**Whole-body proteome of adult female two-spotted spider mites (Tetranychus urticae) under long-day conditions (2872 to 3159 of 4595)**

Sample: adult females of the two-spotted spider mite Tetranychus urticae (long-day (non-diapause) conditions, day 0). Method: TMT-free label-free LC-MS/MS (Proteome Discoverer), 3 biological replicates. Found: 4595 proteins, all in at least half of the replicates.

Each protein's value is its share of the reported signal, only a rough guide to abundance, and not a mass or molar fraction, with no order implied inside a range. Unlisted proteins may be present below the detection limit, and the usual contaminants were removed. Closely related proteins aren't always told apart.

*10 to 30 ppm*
• tetur01g01710 – length:288 (n/a) (Hypothetical protein)
• tetur01g02460 – length:1130 (DGK1) (DiacylGlycerol Kinase) (n/a) (DiacylGlycerol Kinase family member)
• tetur01g03830 – length:215 (n/a) (Glycosyltransferase)
• tetur01g05700 – length:444 (n/a) (Glycosyltransferase, MGT)
• tetur01g07410 – length:226 (n/a) (trafficking protein particle complex subunit 2-like protein)
• tetur01g08680 – length:541 (TuCCE-01) (Carboxyl/cholinesterase)
• tetur01g09460 – length:239 (n/a) (PREDICTED: similar to ETHE1 protein)
• tetur01g10630 – length:317 (TuGPI-1) (GPI-transamidase)
• tetur01g11260 – length:619 (n/a) (PREDICTED: similar to lycopene cyclase / phytoene synthase)
• tetur01g12460 – length:103 (n/a) (Hypothetical protein)
• tetur01g12770 – length:410 (n/a) (PREDICTED: similar to TAF15 RNA polymerase II, TATA box binding protein)
• tetur01g13460 – length:141 (n/a) (Hypothetical protein)
• tetur01g13750 – length:365 (n/a) (PREDICTED: similar to dimethylaniline monooxygenase)
• tetur01g13810 – length:1047 (n/a) (unnamed protein product)
• tetur01g13850 – length:176 (n/a) (mitochondrial ribosomal protein L36)
• tetur01g14700 – length:121 (n/a) (Hypothetical protein)
• tetur02g00360 – length:470 (n/a) (serine palmitoyltransferase 1)
• tetur02g02440 – length:184 (n/a) (Translocon-associated protein subunit gamma)
• tetur02g03640 – length:293 (IMP4) (U3 small nucleolar ribonucleoprotein 4 (IMP4))
• tetur02g05040 – length:619 (n/a) (unnamed protein product)
• tetur02g05130 – length:295 (n/a) (cell differentiation protein rcd1)
• tetur02g06920 – length:215 (n/a) (unnamed protein product)
• tetur02g07380 – length:217 (n/a) (mitochondrial ribosomal protein L32)
• tetur02g08290 – length:747 (n/a) (SWI/SNF related, matrix associated, actin dependent regulator of chromatin, subfamily e, member 1)
• tetur02g09570 – length:137 (GRSP2) (Glycine-rich secreted protein) (n/a) (Hypothetical protein)
• tetur02g10210 – length:873 (n/a) (BARD1)
• tetur02g10880 – length:431 (n/a) (unnamed protein product)
• tetur02g11150 – length:463 (n/a) (unnamed protein product)
• tetur02g11220 – length:389 (n/a) (protein disulfide isomerase)
• tetur02g11510 – length:631 (n/a) (unnamed protein product)
• tetur02g11770 – length:420 (hep) (hemipterous, protein kinase activity (JAK/STAT pathway)) (hep) (protein kinase activity (JAK/STAT pathway))
• tetur02g11790 – length:332 (n/a) (cell division protein kinase 5)
• tetur02g11980 – length:75 (n/a) (Hypothetical protein)
• tetur02g12970 – length:829 (n/a) (Hypothetical protein)
• tetur02g13370 – length:460 (n/a) (Hypothetical protein)
• tetur02g13380 – length:1111 (n/a) (PREDICTED: hypothetical protein)
• tetur02g13470 – length:725 (n/a) (unnamed protein product)
• tetur02g14370 – length:312 (n/a) (short chain dehydrogenase/reductase family 16C, member 5)
• tetur02g14390 – length:171 (n/a) (Hypothetical protein)
• tetur02g15081 – length:507 (n/a) (hypothetical protein)
• tetur03g00550 – length:491 (n/a) (Hydroxypyruvate reductase)
• tetur03g01190 – length:283 (n/a) (voltage-dependent anion-selective channel protein 2)
• tetur03g01830 – length:463 (n/a) (virulent strain associated lipoprotein)
• tetur03g03260 – length:665 (n/a) (N-alpha-acetyltransferase 35, NatC auxiliary subunit)
• tetur03g03570 – length:280 (n/a) (unnamed protein product)
• tetur03g04240 – length:546 (n/a) (glutamyl-tRNA)
• tetur03g05030 – length:598 (CYP392D6) (Cytochrome P450 - CYP392D6) () (Cytochrome P450 -)
• tetur03g05440 – length:906 (n/a) (protein CASC3)
• tetur03g05570 – length:451 (ECSIT) (Evolutionarily conserved signaling intermediate in Toll pathway)
• tetur03g06020 – length:447 (n/a) (glycerol-3-phosphate dehydrogenase)
• tetur03g06790 – length:566 (n/a) (uridine-cytidine kinase 1-like 1)
• tetur03g07740 – length:628 (n/a) (oxidase/peroxidase)
• tetur03g08540 – length:286 (n/a) (conserved hypothetical protein)
• tetur03g08670 – length:402 (n/a) (gamma-butyrobetaine dioxygenase)
• tetur03g08720 – length:303 (n/a) (mitochondrial dicarboxylate carrier)
• tetur04g00660 – length:191 (n/a) (conserved hypothetical protein)
• tetur04g01870 – length:92 (n/a) (Hypothetical protein)
• tetur04g03980 – length:310 (n/a) (OTU domain-containing protein 6B)
• tetur04g04390 – length:236 (n/a) (S-RNase)
• tetur04g04630 – length:336 (n/a) (O-sialoglycoprotein endopeptidase)
• tetur04g05190 – length:256 (n/a) (conserved hypothetical protein)
• tetur04g05890 – length:627 (n/a) (unnamed protein product)
• tetur04g06010 – length:182 (ApoD15) (Apolipoprotein D precursor) (n/a) (outer membrane lipoprotein Blc)
• tetur04g07770 – length:438 (n/a) (Glycosyltransferase, MGT)
• tetur04g08050 – length:450 (n/a) (serine/threonine-protein kinase VRK1)
• tetur04g08230 – length:590 (n/a) (NEDD8-activating enzyme E1 regulatory subunit)
• tetur04g08570 – length:282 (n/a) (transmembrane protein 55B)
• tetur05g00060 – length:415 (n/a) (Glycosyltransferase, MGT)
• tetur05g00290 – length:239 (n/a) (hypothetical protein)
• tetur05g00420 – length:462 (n/a) (unnamed protein product)
• tetur05g00810 – length:341 (elav) (RNA binding)
• tetur05g01210 – length:1324 (NPC1) (Niemann-Pick C1 lysosomal membrane protein) (NPC1) (Niemann-Pick C1 protein) (n/a) (Niemann-Pick C1 protein)
• tetur05g01220 – length:1024 (n/a) (unnamed protein product)
• tetur05g01380 – length:157 (n/a) (acyl-coenzyme A thioesterase 13)
• tetur05g01560 – length:303 (n/a) (COP9 signalosome complex subunit 6)
• tetur05g02860 – length:482 (n/a) (unnamed protein product)
• tetur05g03360 – length:550 (n/a) (ATP-dependent RNA helicase)
• tetur05g03460 – length:474 (n/a) (carboxypeptidase D)
• tetur05g03570 – length:329 (n/a) (WD repeat-containing protein 55)
• tetur05g03710 – length:325 (n/a) (poly)
• tetur05g03950 – length:380 (n/a) (unnamed protein product)
• tetur05g04330 – length:366 (n/a) (WD repeat domain phosphoinositide-interacting protein 3)
• tetur05g04710 – length:449 (TuLeg-8) (Legumain)
• tetur05g04880 – length:190 (n/a) (39S ribosomal protein L11, mitochondrial precursor)
• tetur05g05290 – length:226 (TuGSTm11) (Glutathione S-transferase, class mu)
• tetur05g05360 – length:633 (n/a) (PREDICTED: similar to phospholipase C, beta 3)
• tetur05g05510 – length:214 (n/a) (charged multivesicular body protein 2a)
• tetur05g05710 – length:227 (n/a) (rhamnosyltransferase I, subunit B)
• tetur05g05840 – length:1212 (n/a) (UPF2 regulator of nonsense transcripts homolog)
• tetur05g06640 – length:830 (TuABCD-01) (ABC-transporter, class D)
• tetur05g07170 – length:378 (n/a) (WD40 repeat-containing protein)
• tetur05g07210 – length:715 (n/a) (RNA helicase)
• tetur05g07880 – length:128 (n/a) (Mitogen-activated protein-binding protein-interacting protein)
• tetur05g09160 – length:240 (MSRB3) (methionine-R-sulfoxide reductase B)
• tetur06g02170 – length:103 (n/a) (Hypothetical protein)
• tetur06g03050 – length:188 (PLAT14) (PLAT single domain protein) (n/a) (PLAT/LH2 single domain protein, related) (n/a) (Hypothetical protein)
• tetur06g04620 – length:1079 (n/a) (PREDICTED: similar to Solute carrier family 12, member 1)
• tetur06g04790 – length:558 (n/a) (Hypothetical protein)
• tetur06g05280 – length:701 (Crn) (crooked neck-like protein 1) (n/a) (PREDICTED: hypothetical protein)
• tetur06g05330 – length:174 (NAT5) (N-acetyltransferase 5)
• tetur06g05350 – length:518 (n/a) (probable dolichyl pyrophosphate Glc1Man9GlcNAc2 alpha-1,3-glucosyltransferase)
• tetur06g05730 – length:515 (n/a) (PREDICTED: hypothetical protein)
• tetur07g00820 – length:677 (PCSK1) (proprotein convertase subtilisin/kexin type 1)
• tetur07g01740 – length:459 (n/a) (unnamed protein product)
• tetur07g02090 – length:403 (n/a) (rab GTPase-binding effector protein 1)
• tetur07g02840 – length:228 (n/a) (Hypothetical protein)
• tetur07g03000 – length:621 (n/a) (unnamed protein product)
• tetur07g03300 – length:136 (n/a) (trafficking protein particle complex 1)
• tetur07g03430 – length:1035 (n/a) (RecName: Full)
• tetur07g04000 – length:475 (n/a) (SET domain-containing protein 3)
• tetur07g04130 – length:951 (n/a) (rab3 GTPase-activating protein non-catalytic subunit)
• tetur07g04540 – length:68 (n/a) (DNA-directed RNA polymerases I, II, and III subunit RPABC5)
• tetur07g06120 – length:190 (n/a) (unknown)
• tetur07g06290 – length:888 (n/a) (USP19 protein)
• tetur07g06610 – length:553 (n/a) (serine/threonine-protein kinase 3)
• tetur07g06960 – length:280 (n/a) (surfeit locus protein 1)
• tetur07g07070 – length:209 (n/a) (Hypothetical protein)
• tetur07g07510 – length:355 (n/a) (LAG1 longevity assurance homolog 5) (n/a) (LAG1 longevity assurance homolog 5)
• tetur08g00030 – length:360 (n/a) (secretagogin)
• tetur08g01330 – length:321 (n/a) (hypothetical protein)
• tetur08g01620 – length:569 (n/a) (coiled-coil domain-containing protein 93)
• tetur08g02630 – length:76 (SSPC3) (Small Secreted Protein, family C) (n/a) (Hypothetical protein)
• tetur08g03120 – length:514 (n/a) (unnamed protein product)
• tetur08g04390 – length:715 (n/a) (PREDICTED: LMBR1 domain containing 2)
• tetur08g04670 – length:748 (n/a) (WD repeat-containing protein 48)
• tetur08g06160 – length:446 (CYP387A1-p1 pseu) (Cytochrome P450 - CYP387A1-p1 pseudogene)
• tetur08g06200 – length:236 (n/a) (Cleavage and polyadenylation specificity factor subunit 5)
• tetur08g07590 – length:270 (n/a) (unnamed protein product)
• tetur08g07930 – length:268 (CYP probable pse) (Cytochrome P450 fragment - probable pseudogene)
• tetur09g00370 – length:299 (n/a) (Hypothetical protein)
• tetur09g00600 – length:327 (TuPap-4) (Cathepsin B)
• tetur09g00630 – length:597 (n/a) (RNA-binding protein 12)
• tetur09g00860 – length:245 (n/a) (ubiquinol-cytochrome c reductase complex chaperone)
• tetur09g02170 – length:442 (n/a) (tyrosine aminotransferase)
• tetur09g02640 – length:587 (n/a) (THO complex subunit 1)
• tetur09g02810 – length:738 (n/a) (PREDICTED: similar to DEAD)
• tetur09g04820 – length:283 (n/a) (low density lipoprotein receptor adapter protein 1)
• tetur09g05280 – length:359 (n/a) (Hypothetical protein)
• tetur09g05680 – length:122 (n/a) (unknown)
• tetur09g05990 – length:810 (n/a) (SNRNP200 protein)
• tetur09g06010 – length:195 (SSU72) (RNA polymerase II subunit A C-terminal domain phosphatase SSU72) (n/a) (PREDICTED: hypothetical protein)
• tetur10g00030 – length:165 (n/a) (39S ribosomal protein L21, mitochondrial precursor)
• tetur10g01620 – length:447 (n/a) (transmembrane protein 49)
• tetur10g01930 – length:275 (n/a) (protein KTI12 homolog)
• tetur10g02540 – length:780 (n/a) (solute carrier family 15 member 2)
• tetur10g02740 – length:881 (n/a) (CCR4-NOT transcription complex, subunit 3)
• tetur10g02860 – length:282 (n/a) (unnamed protein product)
• tetur10g03800 – length:964 (n/a) (sarm1)
• tetur10g03860 – length:231 (n/a) (PREDICTED: similar to nucleotide binding protein 2)
• tetur10g04420 – length:290 (n/a) (sepiapterin reductase)
• tetur10g04450 – length:1814 (n/a) (MON2 protein)
• tetur10g05130 – length:705 (n/a) (PREDICTED: nuclear factor of activated T-cells 5)
• tetur11g00090 – length:82 (n/a) (PREDICTED: hypothetical protein)
• tetur11g00100 – length:76 (n/a) (PREDICTED: coiled-coil-helix-coiled-coil-helix domain-containing protein 8-like)
• tetur11g00270 – length:88 (n/a) (Signal recognition particle 14 kDa protein)
• tetur11g00540 – length:609 (n/a) (Hypothetical protein)
• tetur11g00730 – length:969 (n/a) (PREDICTED: similar to limkain b1)
• tetur11g01520 – length:109 (n/a) (cysteine and glycine-rich protein 3)
• tetur11g01940 – length:480 (n/a) (lipase 1 precursor)
• tetur11g02110 – length:558 (n/a) (coiled-coil domain-containing protein 22)
• tetur11g02260 – length:263 (n/a) (mitochondrial ribosomal protein L28)
• tetur11g03060 – length:140 (n/a) (cytidine deaminase)
• tetur11g03320 – length:280 (n/a) (TBC1 domain family member 7)
• tetur11g03820 – length:163 (Adx) (Adrenodoxin)
• tetur11g04180 – length:794 (n/a) (myotubularin-related protein 3)
• tetur11g04250 – length:316 (n/a) (pleckstrin homology domain-containing family F member 2)
• tetur11g04340 – length:190 (n/a) (conserved hypothetical protein)
• tetur11g04620 – length:348 (n/a) (DDB1- and CUL4-associated factor 13)
• tetur11g05010 – length:218 (n/a) (Hypothetical protein)
• tetur128g00020 – length:386 (n/a) (Hypothetical protein)
• tetur12g01420 – length:169 (n/a) (LDLR chaperone MESD)
• tetur12g01990 – length:657 (n/a) (formin binding protein 1)
• tetur12g02260 – length:227 (n/a) (Hypothetical protein)
• tetur12g02380 – length:587 (n/a) (pre-mRNA-processing factor 17)
• tetur12g02480 – length:324 (n/a) (unnamed protein product)
• tetur12g03480 – length:600 (CAP1A) (mRNA-capping enzyme)
• tetur13g00140 – length:199 (n/a) (toll-interacting protein)
• tetur13g00260 – length:609 (n/a) (mediator of RNA polymerase II transcription subunit 17)
• tetur13g01870 – length:329 (n/a) (Hypothetical protein)
• tetur13g02850 – length:468 (CYP381A1) (Cytochrome P450 - CYP381A1)
• tetur13g03620 – length:303 (n/a) (phosducin-like protein)
• tetur14g00490 – length:954 (n/a) (PREDICTED: similar to huntingtin interacting protein 1)
• tetur14g02190 – length:266 (n/a) (hypothetical protein)
• tetur14g03000 – length:438 (n/a) (28S ribosomal protein S5, mitochondrial)
• tetur14g03070 – length:525 (n/a) (PREDICTED: hypothetical protein)
• tetur14g03080 – length:985 (n/a) (PREDICTED: GTPase activating protein and VPS9 domains 1)
• tetur14g03690 – length:1050 (n/a) (RecName: Full)
• tetur14g03720 – length:936 (n/a) (DNA replication licensing factor MCM4)
• tetur14g03770 – length:162 (n/a) (Golgi-associated plant pathogenesis-related protein 1)
• tetur14g03810 – length:248 (n/a) (conserved hypothetical protein)
• tetur15g00400 – length:261 (n/a) (unnamed protein product)
• tetur15g00610 – length:280 (n/a) (exosome complex RNA-binding protein Rrp42)
• tetur15g00660 – length:167 (n/a) (optic atrophy 3 protein homolog)
• tetur15g01550 – length:98 (n/a) (Hypothetical protein)
• tetur15g01760
• tetur15g03070 – length:224 (n/a) (trafficking protein particle complex subunit 4)
• tetur15g03410 – length:339 (n/a) (PREDICTED: hypothetical protein)
• tetur15g03780 – length:1016 (n/a) (myosin-Id)
• tetur15g04104 – length:214 (n/a) (n/a)
• tetur16g00570 – length:316 (n/a) (RecName: Full)
• tetur16g00910 – length:118 (n/a) (Hypothetical protein)
• tetur16g01070 – length:37 (n/a) (Hypothetical protein)
• tetur16g01250 – length:224 (n/a) (charged multivesicular body protein 3)
• tetur16g01760 – length:595 (n/a) (AMP-dependent synthetase and ligase)
• tetur16g02120 – length:726 (n/a) (neutral ceramidase)
• tetur16g02160 – length:383 (n/a) (alpha-methylacyl-CoA racemase)
• tetur16g02510 – length:306 (n/a) (zinc finger protein-like 1)
• tetur16g02620 – length:2461 (n/a) (PREDICTED: hypothetical protein)
• tetur16g03350 – length:360 (n/a) (Hypothetical protein)
• tetur16g03500 – length:503 (CYP392A7) (Cytochrome P450 - CYP392A7)
• tetur17g01610 – length:467 (n/a) (conserved hypothetical protein)
• tetur17g02660 – length:630 (n/a) (unnamed protein product)
• tetur17g02900 – length:267 (n/a) (phytanoyl-CoA dioxygenase domain-containing protein 1)
• tetur18g00680 – length:217 (n/a) (coiled-coil domain-containing protein 124)
• tetur18g00710 – length:124 (n/a) (conserved hypothetical protein)
• tetur18g00740 – length:289 (n/a) (PREDICTED: similar to AGAP005615-PA)
• tetur18g01080 – length:894 (n/a) (PREDICTED: TAO kinase 2-like)
• tetur18g01680 – length:316 (n/a) (phosphopantothenate--cysteine ligase)
• tetur18g01930 – length:457 (n/a) (unnamed protein product)
• tetur18g02270 – length:160 (n/a) (28S ribosomal protein S28, mitochondrial)
• tetur18g02560 – length:723 (n/a) (protein kinase C alpha type)
• tetur18g03370 – length:156 (n/a) (archease)
• tetur19g00180 – length:743 (n/a) (exocyst complex component 1)
• tetur19g00460 – length:340 (n/a) (pyrazinamidase/nicotinamidase)
• tetur19g01330 – length:322 (n/a) (phosphotyrosyl phosphatase activator)
• tetur19g01360 – length:385 (n/a) (CD45)
• tetur20g00580 – length:766 (n/a) (PREDICTED: similar to conserved hypothetical protein)
• tetur20g00630 – length:369 (n/a) (PREDICTED: 3-hydroxybutyrate dehydrogenase, type 1-like)
• tetur20g03150 – length:311 (n/a) (leucine carboxyl methyltransferase 1)
• tetur21g02820 – length:122 (n/a) (PREDICTED: similar to microtubule-associated proteins 1A/1B light chain 3)
• tetur21g02880 – length:693 (n/a) (unnamed protein product)
• tetur21g03280 – length:1070 (n/a) (PREDICTED: similar to protease m1 zinc metalloprotease)
• tetur22g01100 – length:431 (n/a) (nucleoprotein)
• tetur22g01280 – length:712 (n/a) (THO complex subunit 5 homolog)
• tetur22g02290 – length:404 (n/a) (protein pelota homolog)
• tetur23g00650 – length:337 (n/a) (Hypothetical protein)
• tetur23g01010 – length:776 (n/a) (conserved oligomeric Golgi complex subunit 4)
• tetur23g01180 – length:484 (n/a) (Hypothetical protein)
• tetur23g01470 – length:86 (n/a) (hypothetical protein)
• tetur24g00530 – length:424 (n/a) (chitobiosyldiphosphodolichol beta-mannosyltransferase)
• tetur24g00550 – length:169 (n/a) (Hypothetical protein)
• tetur24g01240 – length:1778 (n/a) (PREDICTED: hypothetical protein)
• tetur25g00150 – length:97 (n/a) (Cytochrome b-c1 complex subunit 6, mitochondrial precursor)
• tetur25g00200 – length:1134 (n/a) (symplekin)
• tetur25g01440 – length:4399 (arr) (arrow, low-density lipoprotein receptor) (low-density lipo) (low-density lipoprotein receptor)
• tetur25g02070 – length:336 (n/a) (hypothetical protein)
• tetur26g01460 – length:220 (TuGSTd08) (Glutathione S-transferase, class delta)
• tetur26g01780 – length:1574 (n/a) (PREDICTED: similar to CDC42 binding protein kinase alpha)
• tetur26g02030 – length:925 (n/a) (maleless)
• tetur27g00390 – length:514 (n/a) (leucine-rich repeat protein SHOC-2)
• tetur27g00690 – length:499 (Scv3) (scavenger receptor activity)
• tetur27g01520 – length:317 (n/a) (solute carrier family 25 member 34)
• tetur27g02140 – length:517 (n/a) (aldehyde dehydrogenase)
• tetur28g01710 – length:264 (n/a) (3-oxoacyl-acyl-carrier-protein reductase)
• tetur28g02510 – length:490 (n/a) (Hypothetical protein)
• tetur28g02540 – length:547 (n/a) (histidine ammonia-lyase)
• tetur29g00420 – length:688 (n/a) (macoilin)
• tetur29g00430 – length:147 (n/a) (hypothetical protein BRAFLDRAFT_224758)
• tetur29g01140 – length:211 (n/a) (DNA-directed RNA polymerases I, II, and III subunit RPABC1)
• tetur29g01720 – length:181 (n/a) (lin-52 homolog)
• tetur30g00990 – length:185 (n/a) (protein phosphatase inhibitor 2)
• tetur30g02000 – length:281 (n/a) (phospholipid scramblase 2)
• tetur31g00080 – length:786 (n/a) (ATP-dependent RNA helicase DBP4)
• tetur31g00220 – length:1034 (INTS3) (Integrator complex subunit 3) (n/a) (unnamed protein product)
• tetur31g01770 – length:995 (n/a) (importin-13)
• tetur32g00060 – length:442 (n/a) (PREDICTED: similar to Glucosylceramidase precursor)
• tetur32g00180 – length:459 (n/a) (PREDICTED: hypothetical protein)
• tetur32g01230 – length:579 (n/a) (glycosyltransferase, MGT family)
• tetur32g01370 – length:539 (n/a) (oxysterol binding protein-like 9)
• tetur32g01960 – length:278 (CBR1b) (Carbonyl reductase
• tetur338g00010 – length:418 (n/a) (ab-hydrolase associated lipase region family protein)
• tetur33g00890 – length:277 (n/a) (TIP41-like protein)
• tetur34g00700 – length:719 (n/a) (unnamed protein product)
• tetur34g00730 – length:90 (n/a) (Hypothetical protein)
• tetur34g00990 – length:369 (n/a) (unnamed protein product)
• tetur35g00210 – length:541 (TuCCE-56) (Carboxyl/cholinesterase)
• tetur35g00450 – length:600 (n/a) (unnamed protein product)
• tetur36g00320 – length:846 (n/a) (unknown)
• tetur36g00800 – length:294 (n/a) (hypothetical protein)
• tetur36g01000 – length:122 (n/a) (COX assembly mitochondrial protein homolog)
• tetur36g01040 – length:153 (n/a) (Mitochondrial 39S ribosomal protein L23)
• tetur37g00120 – length:631 (n/a) (neuroendocrine convertase 2 precursor)
• tetur37g00220 – length:461 (n/a) (fascin)
• tetur37g00420 – length:4207 (n/a) (PREDICTED: chromodomain helicase DNA binding protein 8)
• tetur37g00760 – length:375 (n/a) (PREDICTED: similar to annulin)
• tetur37g00900 – length:405 (n/a) (PREDICTED: similar to conserved hypothetical protein)
• tetur43g00440 – length:377 (zf) (zinc finger protein)
• tetur49g00060 – length:675 (n/a) (vacuolar protein sorting 52)